LOC100354839 (CAF17 C-terminal domain-containing protein) in Oryctolagus cuniculus

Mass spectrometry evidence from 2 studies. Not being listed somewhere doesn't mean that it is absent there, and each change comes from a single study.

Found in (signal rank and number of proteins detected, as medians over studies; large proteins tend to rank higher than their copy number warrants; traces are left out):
liver; no. 700 of 1100 (1 study)
liver (Oryctolagus cuniculus with Rabbit haemorrhagic disease virus); no. 830 of 1200 (1 study)
heart left ventricle; no. 2500 of 4300 (1 study)